Title: Uncharacterized protein (CTHT_0054070) in Chaetomium thermophilum

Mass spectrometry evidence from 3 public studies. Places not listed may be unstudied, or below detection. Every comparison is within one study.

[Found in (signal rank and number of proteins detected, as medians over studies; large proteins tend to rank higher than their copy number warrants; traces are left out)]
- mycelium | no. 930 of 3700 (1 study)
- cultured cells | no. 1800 of 5000 (1 study)

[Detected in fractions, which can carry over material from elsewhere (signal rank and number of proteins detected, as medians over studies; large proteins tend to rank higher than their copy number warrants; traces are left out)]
- cultured cells, high-molecular-weight SEC fractions | no. 520 of 3000 (1 study)